Syndig1 (Synapse differentiation-inducing gene protein 1) in Mus musculus

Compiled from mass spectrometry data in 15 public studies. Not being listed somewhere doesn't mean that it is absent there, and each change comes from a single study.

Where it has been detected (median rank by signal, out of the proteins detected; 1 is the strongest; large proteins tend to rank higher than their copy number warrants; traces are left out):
cerebellum [no. 3300 of 6500 (4 studies, 1900 to 3900)]
cerebral cortex [no. 3700 of 7000 (3 studies, 3000 to 5700)]
brain [no. 5000 of 8300 (5 studies, 3000 to 6600)]

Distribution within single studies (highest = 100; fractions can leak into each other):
cerebellum 100, cerebral cortex 45, hippocampus 29

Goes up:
brain of C57BL/6J mice; 4 weeks vs 1 week of age: 1.7× (n=9)

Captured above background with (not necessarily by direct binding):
streptavidin pull-downs from somatosensory cortex of Tlx3-Cre mice (layer 5 IT neurons); PSD-targeted TurboID vs no TurboID: 2.1× (n=2)

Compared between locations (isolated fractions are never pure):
Mus musculus; cranial vs spinal motor neurons, both untreated at 0 h: 3× lower (n=2)

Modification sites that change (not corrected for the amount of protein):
S137 phosphorylation (A2ANU3): cultured hippocampal neurons from mouse embryos (DIV21); high KCl (56 mM, 5 min) vs low KCl (5.6 mM, 5 min): 1.6× lower (n=4)